Haloacid dehalogenase-like hydrolase (HAD) superfamily protein (At3g10970), Arabidopsis thaliana

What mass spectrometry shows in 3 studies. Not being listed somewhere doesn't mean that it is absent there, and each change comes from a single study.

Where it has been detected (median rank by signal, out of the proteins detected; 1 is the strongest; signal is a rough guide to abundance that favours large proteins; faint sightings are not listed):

* whole plant	rank 6000 of 10000 (1 study)

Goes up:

* 72 h white light vs 0 h (etiolated), in whole seedlings of Arabidopsis thaliana Col-0 grown 3 days in the dark: 3.5x (n=3)
* 96 h white light vs 0 h (etiolated), in whole seedlings of Arabidopsis thaliana Col-0 grown 3 days in the dark: 3.2x (n=3)

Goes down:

* carbon starvation vs control with carbon, in atg7 knockout, in Arabidopsis thaliana plants: quantified only in atg7 control (n=4)